## LOC100809066 (Ubiquitin receptor RAD23), Glycine max

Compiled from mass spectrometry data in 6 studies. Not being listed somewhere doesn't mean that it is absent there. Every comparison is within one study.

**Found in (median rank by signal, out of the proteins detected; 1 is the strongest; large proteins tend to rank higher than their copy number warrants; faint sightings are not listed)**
- alternative protein food: rank 630 of 4300 (1 study)
- root: rank 770 of 5500 (1 study)
- seed: rank 1000 of 3500 (1 study)
- radicle: rank 1300 of 3100 (1 study)
- leaf: rank 1600 of 4500 (2 studies, 610 to 2600)